CDP-diacylglycerol--inositol 3-phosphatidyltransferase (cdipt), Danio rerio

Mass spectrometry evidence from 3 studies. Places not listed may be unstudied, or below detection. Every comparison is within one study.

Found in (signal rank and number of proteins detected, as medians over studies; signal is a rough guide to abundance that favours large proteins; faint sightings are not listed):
- PAC2 cells; no. 1600 of 6400 (1 study)
- liver; no. 2000 of 5200 (1 study)
- larva; no. 2800 of 6000 (1 study)